Title: COL4A3BP Uncharacterized protein, Sus scrofa

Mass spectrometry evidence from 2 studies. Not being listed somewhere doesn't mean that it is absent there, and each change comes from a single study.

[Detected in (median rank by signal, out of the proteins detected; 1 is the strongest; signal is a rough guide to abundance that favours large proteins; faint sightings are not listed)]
- granulosa cells	no. 1400 of 4300 (1 study)
- left ventricle	no. 3000 of 5000 (1 study)
- left atrium	no. 3200 of 5200 (1 study)
- right atrium	no. 3200 of 5200 (1 study)
- right ventricle	no. 3200 of 5000 (1 study)